== Chlorocebus sabaeus UQCR10 (Ubiquinol-cytochrome c reductase, complex III subunit X) ==

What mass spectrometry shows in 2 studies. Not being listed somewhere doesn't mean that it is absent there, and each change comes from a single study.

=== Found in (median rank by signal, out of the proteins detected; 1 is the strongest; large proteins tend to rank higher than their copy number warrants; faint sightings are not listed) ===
- COS-7 cells | rank 1400 of 7900 (1 study)
- Vero E6 cells (Chlorocebus sabaeus with Severe acute respiratory syndrome coronavirus 2) | rank 2300 of 6100 (1 study)
- Vero E6 cells | rank 2600 of 6100 (1 study)